**ESRP1 Epithelial splicing regulatory protein 1, Sus scrofa**

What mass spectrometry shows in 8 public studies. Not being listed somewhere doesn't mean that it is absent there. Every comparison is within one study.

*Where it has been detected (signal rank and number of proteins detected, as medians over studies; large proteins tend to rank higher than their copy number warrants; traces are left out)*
• cecum [no. 980 of 3500 (1 study)]
• pancreatic ductal organoids [no. 1900 of 8300 (1 study)]
• oocytes [no. 1000 of 1700 (1 study)]
• pituitary gland [no. 2000 of 6400 (1 study)]
• pancreas [no. 2300 of 6500 (2 studies, 2200 to 2400)]
• anterior pituitary cells [no. 2400 of 6400 (1 study)]
• ileum [no. 1700 of 3300 (1 study)]
• duodenum [no. 2200 of 3500 (1 study)]
• stomach pylorus [no. 2000 of 3000 (1 study)]
• distal colon [no. 2100 of 3200 (1 study)]
• endometrium [no. 2700 of 5100 (1 study)]